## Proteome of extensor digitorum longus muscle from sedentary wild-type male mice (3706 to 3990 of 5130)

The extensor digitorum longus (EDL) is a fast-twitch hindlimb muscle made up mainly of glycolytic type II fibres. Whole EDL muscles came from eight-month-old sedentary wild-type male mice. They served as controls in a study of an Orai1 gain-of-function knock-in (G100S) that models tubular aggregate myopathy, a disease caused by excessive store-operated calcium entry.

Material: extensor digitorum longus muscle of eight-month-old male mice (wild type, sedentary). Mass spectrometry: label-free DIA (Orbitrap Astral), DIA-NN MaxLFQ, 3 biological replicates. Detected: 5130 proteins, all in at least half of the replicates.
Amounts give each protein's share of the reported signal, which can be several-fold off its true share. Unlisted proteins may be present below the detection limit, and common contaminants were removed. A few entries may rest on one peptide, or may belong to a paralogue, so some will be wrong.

| rank | gene | name | amount (ppm) |
| --- | --- | --- | --- |
| 3706 | Nudt12 | NAD-capped RNA hydrolase NUDT12 | 6.7 |
| 3707 | Pgs1 | CDP-diacylglycerol--glycerol-3-phosphate 3-phosphatidyltransferase, mitochondrial | 6.7 |
| 3708 | Smpd4 | Sphingomyelin phosphodiesterase 4 | 6.7 |
| 3709 | Pon1 | Serum paraoxonase/arylesterase 1 | 6.6 |
| 3710 | Acy3 | N-acyl-aromatic-L-amino acid amidohydrolase (carboxylate-forming) | 6.6 |
| 3711 | Tmod3 | Tropomodulin-3 | 6.6 |
| 3712 | Glt28d2 | N-acetylglucosaminyldiphosphodolichol N-acetylglucosaminyltransferase | 6.6 |
| 3713 | Ero1a | ERO1-like protein alpha | 6.6 |
| 3714 | Daglb | Diacylglycerol lipase-beta | 6.6 |
| 3715 | Tubb3 | Tubulin beta-3 chain | 6.6 |
| 3716 | Map6 | Microtubule-associated protein 6 | 6.6 |
| 3717 | Asb12 | Ankyrin repeat and SOCS box protein 12 | 6.6 |
| 3718 | Kcnj2 | Inward rectifier potassium channel 2 | 6.6 |
| 3719 | Serpina3n | Serine protease inhibitor A3N | 6.6 |
| 3720 | Dis3l2 | DIS3-like exonuclease 2 | 6.6 |
| 3721 | Gpat3 | Glycerol-3-phosphate acyltransferase 3 | 6.6 |
| 3722 | Aqr | RNA helicase aquarius | 6.6 |
| 3723 | Polr2m | DNA-directed RNA polymerase II subunit GRINL1A | 6.6 |
| 3724 | Dip2c | Disco-interacting protein 2 homolog C | 6.6 |
| 3725 | Slc29a1 | Equilibrative nucleoside transporter 1 | 6.6 |
| 3726 | Vit | Vitrin | 6.6 |
| 3727 | Trim25 | E3 ubiquitin/ISG15 ligase TRIM25 | 6.5 |
| 3728 | Inpp4a | Inositol polyphosphate-4-phosphatase type I A | 6.5 |
| 3729 | Adss2 | Adenylosuccinate synthetase isozyme 2 | 6.5 |
| 3730 | Znf622 | Cytoplasmic 60S subunit biogenesis factor ZNF622 | 6.5 |
| 3731 | Tpmt | Thiopurine S-methyltransferase | 6.5 |
| 3732 | Dnajc28 | DnaJ homolog subfamily C member 28 | 6.5 |
| 3733 | Rps24 | Small ribosomal subunit protein eS24 | 6.5 |
| 3734 | Son | Protein SON | 6.5 |
| 3735 | Fam120c | Constitutive coactivator of PPAR-gamma-like protein 2 | 6.5 |
| 3736 | App | Amyloid-beta precursor protein | 6.5 |
| 3737 | Vti1b | Vesicle transport through interaction with t-SNAREs homolog 1B | 6.5 |
| 3738 | Vps33a | Vacuolar protein sorting-associated protein 33A | 6.5 |
| 3739 | Rigi | Antiviral innate immune response receptor RIG-I | 6.5 |
| 3740 | Gnl1 | Guanine nucleotide-binding protein-like 1 | 6.5 |
| 3741 | Tmod2 | Tropomodulin-2 | 6.5 |
| 3742 | Ybx2 | Y-box-binding protein 2 | 6.5 |
| 3743 | Eef1e1 | Eukaryotic translation elongation factor 1 epsilon-1 | 6.5 |
| 3744 | Aamp | Angio-associated migratory protein | 6.5 |
| 3745 | Stau1 | Double-stranded RNA-binding protein Staufen homolog 1 | 6.4 |
| 3746 | Usp25 | Ubiquitin carboxyl-terminal hydrolase 25 | 6.4 |
| 3747 | Rbm25 | RNA-binding protein 25 | 6.4 |
| 3748 | Ripor1 | Rho family-interacting cell polarization regulator 1 | 6.4 |
| 3749 | Slc38a3 | Sodium-coupled neutral amino acid transporter 3 | 6.4 |
| 3750 | Lipt2 | Octanoyl-[acyl-carrier-protein]:protein N-octanoyltransferase LIPT2, mitochondrial | 6.4 |
| 3751 | Mme | Neprilysin | 6.4 |
| 3752 | Pfdn5 | Prefoldin subunit 5 | 6.4 |
| 3753 | Dynlt3 | Dynein light chain Tctex-type 3 | 6.4 |
| 3754 | Septin4 | Septin-4 | 6.4 |
| 3755 | Cpn1 | Carboxypeptidase N catalytic chain | 6.4 |
| 3756 | Vars2 | Valine--tRNA ligase, mitochondrial | 6.4 |
| 3757 | Snx1 | Sorting nexin-1 | 6.4 |
| 3758 | Klhl21 | Kelch-like protein 21 | 6.4 |
| 3759 | Prmt9 | Protein arginine N-methyltransferase 9 | 6.4 |
| 3760 | Trip11 | Thyroid hormone receptor interactor 11 | 6.4 |
| 3761 | Cpm | Carboxypeptidase M | 6.4 |
| 3762 | Cdc5l | Cell division cycle 5-like protein | 6.4 |
| 3763 | Rbfox2/Rbfox1 | RNA binding protein fox-1 homolog 2 | 6.4 |
| 3764 | Cdk16 | Cyclin-dependent kinase 16 | 6.4 |
| 3765 | Rasa4 | Ras GTPase-activating protein 4 | 6.4 |
| 3766 | Cuedc2 | CUE domain-containing protein 2 | 6.3 |
| 3767 | Slc14a1 | Urea transporter 1 | 6.3 |
| 3768 | Cpeb4/Cpeb3 | Cytoplasmic polyadenylation element-binding protein 4 | 6.3 |
| 3769 | Yif1a | Protein YIF1A | 6.3 |
| 3770 | Wdr5 | WD repeat-containing protein 5 | 6.3 |
| 3771 | Polb | DNA polymerase beta | 6.3 |
| 3772 | Cpt1a | Carnitine O-palmitoyltransferase 1, liver isoform | 6.3 |
| 3773 | Ap1s2 | AP-1 complex subunit sigma-2 | 6.3 |
| 3774 | Mark2 | Serine/threonine-protein kinase MARK2 | 6.3 |
| 3775 | Rasa1 | RAS p21 protein activator 1 | 6.3 |
| 3776 | Phyhd1 | Phytanoyl-CoA dioxygenase domain-containing protein 1 | 6.3 |
| 3777 | Golga2 | Golgin subfamily A member 2 | 6.3 |
| 3778 | Ostc | Oligosaccharyltransferase complex subunit OSTC | 6.3 |
| 3779 | Rabac1 | Prenylated Rab acceptor protein 1 | 6.3 |
| 3780 | Itfg2 | KICSTOR complex protein ITFG2 | 6.3 |
| 3781 | Psme3 | Proteasome activator complex subunit 3 | 6.3 |
| 3782 | Trafd1 | TRAF-type zinc finger domain-containing protein 1 | 6.3 |
| 3783 | Dcxr | L-xylulose reductase | 6.2 |
| 3784 | Dnajc13 | DnaJ heat shock protein family (Hsp40) member C13 | 6.2 |
| 3785 | Nfix | Nuclear factor 1 X-type | 6.2 |
| 3786 | Pfas | Phosphoribosylformylglycinamidine synthase | 6.2 |
| 3787 | Scyl1 | N-terminal kinase-like protein | 6.2 |
| 3788 | Nck2 | Cytoplasmic protein NCK2 | 6.2 |
| 3789 | Copz1 | Coatomer subunit zeta-1 | 6.2 |
| 3790 | Dhx30 | ATP-dependent RNA helicase DHX30 | 6.2 |
| 3791 | Lpgat1 | Acyl-CoA:lysophosphatidylglycerol acyltransferase 1 | 6.2 |
| 3792 | Ipo13 | Importin-13 | 6.2 |
| 3793 | Nat10 | RNA cytidine acetyltransferase | 6.2 |
| 3794 | Stat6 | Signal transducer and transcription activator 6 | 6.2 |
| 3795 | Tbcc | Tubulin-specific chaperone C | 6.2 |
| 3796 | Vma22 | Vacuolar ATPase assembly protein VMA22 | 6.2 |
| 3797 | Limd1 | LIM domain-containing protein 1 | 6.2 |
| 3798 | Gopc | Golgi-associated PDZ and coiled-coil motif-containing protein | 6.2 |
| 3799 | Postn | Periostin | 6.2 |
| 3800 | Wasl | Actin nucleation-promoting factor WASL | 6.2 |
| 3801 | Ehbp1 | EH domain-binding protein 1 | 6.2 |
| 3802 | Basp1 | Brain acid soluble protein 1 | 6.2 |
| 3803 | Ptpn3 | Tyrosine-protein phosphatase non-receptor type 3 | 6.2 |
| 3804 | Nme3 | Nucleoside diphosphate kinase 3 | 6.2 |
| 3805 | Tpcn1 | Two pore calcium channel protein 1 | 6.1 |
| 3806 | Kcnc1 | Voltage-gated potassium channel KCNC1 | 6.1 |
| 3807 | Ddx51 | ATP-dependent RNA helicase DDX51 | 6.1 |
| 3808 | Prkag2 | 5'-AMP-activated protein kinase subunit gamma-2 | 6.1 |
| 3809 | Nup133 | Nuclear pore complex protein Nup133 | 6.1 |
| 3810 | Ubxn4 | UBX domain-containing protein 4 | 6.1 |
| 3811 | Efemp1 | EGF-containing fibulin-like extracellular matrix protein 1 | 6.1 |
| 3812 | Rpap3 | RNA polymerase II-associated protein 3 | 6.1 |
| 3813 | Ralb | Ras-related protein Ral-B | 6.1 |
| 3814 | Lgmn | Legumain | 6.1 |
| 3815 | Dab2ip | Disabled homolog 2-interacting protein | 6.1 |
| 3816 | Washc2 | WASH complex subunit 2 | 6.1 |
| 3817 | Polr2h | DNA-directed RNA polymerases I, II, and III subunit RPABC3 | 6.1 |
| 3818 | Impa2 | Inositol monophosphatase 2 | 6.1 |
| 3819 | Atg5 | Autophagy protein 5 | 6.1 |
| 3820 | Dennd10 | DENN domain-containing protein 10 | 6.1 |
| 3821 | Dnajc15 | DnaJ homolog subfamily C member 15 | 6.1 |
| 3822 | Klkb1 | Plasma kallikrein | 6.1 |
| 3823 | Mrm3 | rRNA methyltransferase 3, mitochondrial | 6.1 |
| 3824 | Tapbp | Tapasin | 6.1 |
| 3825 | Anapc1 | Anaphase-promoting complex subunit 1 | 6.1 |
| 3826 | Tmem242 | Transmembrane protein 242 | 6.1 |
| 3827 | Itgb5 | Integrin beta-5 | 6 |
| 3828 | C8a | Complement component C8 alpha chain | 6 |
| 3829 | Grwd1 | Glutamate-rich WD repeat-containing protein 1 | 6 |
| 3830 | Pisd | Phosphatidylserine decarboxylase proenzyme, mitochondrial | 6 |
| 3831 | Lmf1 | Lipase maturation factor 1 | 6 |
| 3832 | Ptbp3 | Polypyrimidine tract-binding protein 3 | 6 |
| 3833 | Exoc4 | Exocyst complex component 4 | 6 |
| 3834 | Hypk | Huntingtin-interacting protein K | 6 |
| 3835 | Psmg3 | Proteasome assembly chaperone 3 | 6 |
| 3836 | Col14a1 | Collagen alpha-1(XIV) chain | 6 |
| 3837 | Abcd4 | Lysosomal cobalamin transporter ABCD4 | 6 |
| 3838 | Thumpd3 | tRNA (guanine(6)-N(2))-methyltransferase THUMP3 | 6 |
| 3839 | Ndufa4l2 | NADH dehydrogenase [ubiquinone] 1 alpha subcomplex subunit 4-like 2 | 6 |
| 3840 | Pigk | GPI-anchor transamidase | 6 |
| 3841 | Pex2 | Peroxisome biogenesis factor 2 | 6 |
| 3842 | Snap29 | Synaptosomal-associated protein 29 | 6 |
| 3843 | Smap2 | Stromal membrane-associated protein 2 | 6 |
| 3844 | Vps53 | Vacuolar protein sorting-associated protein 53 homolog | 6 |
| 3845 | Slc25a1 | Tricarboxylate transport protein, mitochondrial | 6 |
| 3846 | Ang | Angiogenin | 6 |
| 3847 | Stambp | STAM-binding protein | 6 |
| 3848 | Thbs3 | Thrombospondin-3 | 6 |
| 3849 | Tbx15 | T-box transcription factor TBX15 | 6 |
| 3850 | Icam2 | Intercellular adhesion molecule 2 | 6 |
| 3851 | Engase | Cytosolic endo-beta-N-acetylglucosaminidase | 6 |
| 3852 | Csnk1e | Casein kinase I isoform epsilon | 6 |
| 3853 | Rab11fip5 | Rab11 family-interacting protein 5 | 6 |
| 3854 | Cpn2 | Carboxypeptidase N subunit 2 | 6 |
| 3855 | Znf512 | Zinc finger protein 512 | 6 |
| 3856 | Mkln1 | Muskelin | 6 |
| 3857 | Caskin2 | Caskin-2 | 5.9 |
| 3858 | Tmub1 | Transmembrane and ubiquitin-like domain-containing protein 1 | 5.9 |
| 3859 | Sart3 | Spliceosome associated factor 3, U4/U6 recycling protein | 5.9 |
| 3860 | Man2b1 | Lysosomal alpha-mannosidase | 5.9 |
| 3861 | Pex16 | Peroxisomal membrane protein PEX16 | 5.9 |
| 3862 | Tmem141 | Transmembrane protein 141 | 5.9 |
| 3863 | S100a13 | Protein S100-A13 | 5.9 |
| 3864 | Sos2 | Son of sevenless homolog 2 | 5.9 |
| 3865 | Apob | Apolipoprotein B-100 | 5.9 |
| 3866 | Specc1l | Cytospin-A | 5.9 |
| 3867 | Ppfia1 | Ppfia1 protein | 5.9 |
| 3868 | Aldh16a1 | Aldehyde dehydrogenase family 16 member A1 | 5.8 |
| 3869 | B4gat1 | Beta-1,4-glucuronyltransferase 1 | 5.8 |
| 3870 | Mib1 | E3 ubiquitin-protein ligase MIB1 | 5.8 |
| 3871 | Drap1 | Dr1-associated corepressor | 5.8 |
| 3872 | Map3k7 | Mitogen-activated protein kinase kinase kinase 7 | 5.8 |
| 3873 | Mtmr2 | Phosphatidylinositol-3,5-bisphosphate 3-phosphatase MTMR2 | 5.8 |
| 3874 | Spns1 | Protein spinster homolog 1 | 5.8 |
| 3875 | Npr2 | Atrial natriuretic peptide receptor 2 | 5.8 |
| 3876 | Epc1 | Enhancer of polycomb homolog 1 | 5.8 |
| 3877 | Ntaq1 | Protein N-terminal glutamine amidohydrolase | 5.8 |
| 3878 | Pigw | Glucosaminyl-phosphatidylinositol-acyltransferase PIGW | 5.8 |
| 3879 | Haghl | Hydroxyacylglutathione hydrolase-like protein | 5.8 |
| 3880 | Tceal5 | Transcription elongation factor A protein-like 5 | 5.8 |
| 3881 | Pycr3 | Pyrroline-5-carboxylate reductase 3 | 5.8 |
| 3882 | Dpy19l1 | Protein C-mannosyl-transferase DPY19L1 | 5.8 |
| 3883 | Pip5k1a | Phosphatidylinositol 4-phosphate 5-kinase type-1 alpha | 5.8 |
| 3884 | Ipo11 | Importin-11 | 5.8 |
| 3885 | Nudt15 | Nucleotide triphosphate diphosphatase NUDT15 | 5.8 |
| 3886 | Smcr8 | Guanine nucleotide exchange protein SMCR8 | 5.8 |
| 3887 | Dut | Deoxyuridine 5'-triphosphate nucleotidohydrolase | 5.8 |
| 3888 | Sec24d | Sec24-related gene family, member D (S. cerevisiae) | 5.8 |
| 3889 | Txndc15 | Thioredoxin domain-containing protein 15 | 5.8 |
| 3890 | Mms19 | MMS19 nucleotide excision repair protein homolog | 5.8 |
| 3891 | Osbpl2 | Oxysterol-binding protein-related protein 2 | 5.8 |
| 3892 | Prpf40a | Pre-mRNA-processing factor 40 homolog A | 5.8 |
| 3893 | Trak1 | Trafficking kinesin-binding protein 1 | 5.7 |
| 3894 | Rmc1 | Regulator of MON1-CCZ1 complex | 5.7 |
| 3895 | Mettl22 | Methyltransferase-like protein 22 | 5.7 |
| 3896 | Upf2 | Regulator of nonsense transcripts 2 | 5.7 |
| 3897 | Sppl2a | Signal peptide peptidase-like 2A | 5.7 |
| 3898 | Gorasp2 | Golgi reassembly-stacking protein 2 | 5.7 |
| 3899 | Fen1 | Flap endonuclease 1 | 5.7 |
| 3900 | Nup62 | Nuclear pore glycoprotein p62 | 5.7 |
| 3901 | Ptgis | Prostacyclin synthase | 5.7 |
| 3902 | Tpd52l1 | Tumor protein D53 | 5.7 |
| 3903 | Smg9 | Nonsense-mediated mRNA decay factor SMG9 | 5.7 |
| 3904 | Amotl1 | Angiomotin-like protein 1 | 5.7 |
| 3905 | Ranbp10 | Ran-binding protein 10 | 5.7 |
| 3906 | Clec3b | Tetranectin | 5.7 |
| 3907 | Raf1 | RAF proto-oncogene serine/threonine-protein kinase | 5.7 |
| 3908 | Tm7sf2 | Delta(14)-sterol reductase TM7SF2 | 5.7 |
| 3909 | Cpxm2 | Inactive carboxypeptidase-like protein X2 | 5.7 |
| 3910 | Erlec1 | Endoplasmic reticulum lectin 1 | 5.7 |
| 3911 | Igfbp6 | Insulin-like growth factor-binding protein 6 | 5.7 |
| 3912 | Tmem205 | Transmembrane protein 205 | 5.7 |
| 3913 | Ubl4a | Ubiquitin-like protein 4A | 5.7 |
| 3914 | Igkv14-111 | Immunoglobulin kappa variable 14-111 | 5.7 |
| 3915 | Slc25a19 | Mitochondrial thiamine pyrophosphate carrier | 5.7 |
| 3916 | Zng1 | Zinc-regulated GTPase metalloprotein activator 1 | 5.7 |
| 3917 | Tecpr1 | Tectonin beta-propeller repeat-containing protein 1 | 5.6 |
| 3918 | Acsf2 | Medium-chain acyl-CoA ligase ACSF2, mitochondrial | 5.6 |
| 3919 | Pitpnc1 | Cytoplasmic phosphatidylinositol transfer protein 1 | 5.6 |
| 3920 | Rpap1 | RNA polymerase II-associated protein 1 | 5.6 |
| 3921 | Gtpbp4 | GTP-binding protein 4 | 5.6 |
| 3922 | Pf4 | Platelet factor 4 | 5.6 |
| 3923 | Slc43a1 | Large neutral amino acids transporter small subunit 3 | 5.6 |
| 3924 | Fcgrt | IgG receptor FcRn large subunit p51 | 5.6 |
| 3925 | Ptk2 | Focal adhesion kinase 1 | 5.6 |
| 3926 | Aqp4 | Aquaporin-4 | 5.6 |
| 3927 | Fbxl15 | F-box/LRR-repeat protein 15 | 5.6 |
| 3928 | Tubb4a | Tubulin beta-4A chain | 5.6 |
| 3929 | Chrnb1 | Acetylcholine receptor subunit beta | 5.6 |
| 3930 | Yes1 | Tyrosine-protein kinase Yes | 5.6 |
| 3931 | Clec2d | C-type lectin domain family 2 member D | 5.6 |
| 3932 | Stat1 | Signal transducer and activator of transcription 1 | 5.6 |
| 3933 | Ap4b1 | AP-4 complex subunit beta-1 | 5.6 |
| 3934 | Arsb | Arylsulfatase B | 5.6 |
| 3935 | Dnajc30 | DnaJ homolog subfamily C member 30, mitochondrial | 5.6 |
| 3936 | Klhl30 | Kelch-like protein 30 | 5.6 |
| 3937 | Rbm42 | RNA-binding protein 42 | 5.6 |
| 3938 | Pdpk1 | 3-phosphoinositide-dependent protein kinase 1 | 5.6 |
| 3939 | Egfr | Epidermal growth factor receptor | 5.6 |
| 3940 | Snrpc | U1 small nuclear ribonucleoprotein C | 5.5 |
| 3941 | Cers1 | Ceramide synthase 1 | 5.5 |
| 3942 | Gosr1 | Golgi SNAP receptor complex member 1 | 5.5 |
| 3943 | Bche | Cholinesterase | 5.5 |
| 3944 | Grk2 | Beta-adrenergic receptor kinase 1 | 5.5 |
| 3945 | Cc2d1a | Coiled-coil and C2 domain-containing protein 1A | 5.5 |
| 3946 | P4ha1 | Prolyl 4-hydroxylase subunit alpha-1 | 5.5 |
| 3947 | Sart1 | U4/U6.U5 tri-snRNP-associated protein 1 | 5.5 |
| 3948 | Ube2a | Ubiquitin-conjugating enzyme E2 A | 5.5 |
| 3949 | Srrm1 | Serine/arginine repetitive matrix protein 1 | 5.5 |
| 3950 | Tcn2 | Transcobalamin-2 | 5.5 |
| 3951 | Exoc2 | Exocyst complex component 2 | 5.5 |
| 3952 | Chchd5 | Coiled-coil-helix-coiled-coil-helix domain-containing protein 5 | 5.5 |
| 3953 | Csk | Tyrosine-protein kinase CSK | 5.5 |
| 3954 | Entpd5 | Ectonucleoside triphosphate diphosphohydrolase 5 | 5.5 |
| 3955 | Nckipsd | NCK-interacting protein with SH3 domain | 5.5 |
| 3956 | Bmp2k | BMP-2-inducible protein kinase | 5.5 |
| 3957 | Nrip2 | Nuclear receptor-interacting protein 2 | 5.5 |
| 3958 | Supt16h | FACT complex subunit SPT16 | 5.5 |
| 3959 | Vcpip1 | Deubiquitinating protein VCPIP1 | 5.5 |
| 3960 | Atg16l1 | Autophagy-related protein 16-1 | 5.5 |
| 3961 | Vps11 | Vacuolar protein sorting-associated protein 11 homolog | 5.5 |
| 3962 | Shank3 | SH3 and multiple ankyrin repeat domains protein 3 | 5.4 |
| 3963 | Xrn1 | 5'-3' exoribonuclease 1 | 5.4 |
| 3964 | Nfkb1 | Nuclear factor NF-kappa-B p105 subunit | 5.4 |
| 3965 | Igkv8-30 | Immunoglobulin kappa chain variable 8-30 | 5.4 |
| 3966 | Oga | Protein O-GlcNAcase | 5.4 |
| 3967 | Irs1 | Insulin receptor substrate 1 | 5.4 |
| 3968 | Sgpp1 | Sphingosine-1-phosphate phosphatase 1 | 5.4 |
| 3969 | Fhip1a | FHF complex subunit HOOK-interacting protein 1A | 5.4 |
| 3970 | Xrcc4 | DNA repair protein XRCC4 | 5.4 |
| 3971 | Spast | Spastin | 5.4 |
| 3972 | Ergic2 | Endoplasmic reticulum-Golgi intermediate compartment protein 2 | 5.4 |
| 3973 | Rprd1b | Regulation of nuclear pre-mRNA domain-containing protein 1B | 5.4 |
| 3974 | Asb5 | Ankyrin repeat and SOCS box protein 5 | 5.4 |
| 3975 | Zc3hav1 | Zinc finger CCCH-type antiviral protein 1 | 5.4 |
| 3976 | Osbpl9 | Oxysterol-binding protein-related protein 9 | 5.4 |
| 3977 | Neu1 | Sialidase-1 | 5.4 |
| 3978 | Fah | Fumarylacetoacetase | 5.4 |
| 3979 | Sparcl1 | SPARC-like protein 1 | 5.4 |
| 3980 | Git1 | ARF GTPase-activating protein GIT1 | 5.4 |
| 3981 | Ark2n | Protein ARK2N | 5.3 |
| 3982 | Spag7 | Sperm-associated antigen 7 | 5.3 |
| 3983 | Pip4p2 | Type 2 phosphatidylinositol 4,5-bisphosphate 4-phosphatase | 5.3 |
| 3984 | Sec23b | Protein transport protein Sec23B | 5.3 |
| 3985 | Cnot1 | CCR4-NOT transcription complex subunit 1 | 5.3 |
| 3986 | Aspa | Aspartoacylase | 5.3 |
| 3987 | Znfx1 | NFX1-type zinc finger-containing protein 1 | 5.3 |
| 3988 | Pex12 | Peroxisome assembly protein 12 | 5.3 |
| 3989 | Plin2 | Perilipin-2 | 5.3 |
| 3990 | Igkv12-44 | Immunoglobulin kappa variable 12-44 | 5.3 |